Mus musculus Adrb2 – Beta-2 adrenergic receptor

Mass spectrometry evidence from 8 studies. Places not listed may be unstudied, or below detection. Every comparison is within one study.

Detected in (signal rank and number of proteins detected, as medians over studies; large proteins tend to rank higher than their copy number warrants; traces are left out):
- lung	rank 4200 of 7900 (5 studies, 3700 to 5600)

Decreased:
- activated vs naive — primary B cells from mouse lymph nodes — quantified only in Naive (n=3)
- APP NL-G-F knock-in vs wild type, 6 months old — CD11b-positive microglia isolated from cerebrum of mice — 2.7× (n=3)
- APP NL-G-F knock-in vs wild type, 12 months old — CD11b-positive microglia isolated from cerebrum of mice — 3.8× (n=3)

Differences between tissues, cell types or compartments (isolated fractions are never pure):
- lung vs liver, ZT7 — Mus musculus nuclear extract — quantified only in Lung ZT7 (n=3)
- lung vs liver, ZT10 — Mus musculus nuclear extract — quantified only in Lung ZT10 (n=3)